## Holliday junction branch migration complex subunit RuvB (ruvB) in Zymomonas mobilis

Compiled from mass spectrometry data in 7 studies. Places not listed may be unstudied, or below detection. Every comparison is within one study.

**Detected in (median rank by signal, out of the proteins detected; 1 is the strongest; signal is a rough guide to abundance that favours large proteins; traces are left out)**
- cultured cells | #740 of 1500 (7 studies, 580 to 810)

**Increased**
- cellobiose-adapted growth vs glucose growth — extracellular fraction (culture supernatant) of Zymomonas mobilis ZM4 expressing Caulobacter crescentus glycosyl hydrolase GH3 — 2-fold (n=3)
- 0.8 M ethanol vs untreated minimal medium — Zymomonas mobilis ZM4 cultures grown anaerobically — 1.5-fold (n=3)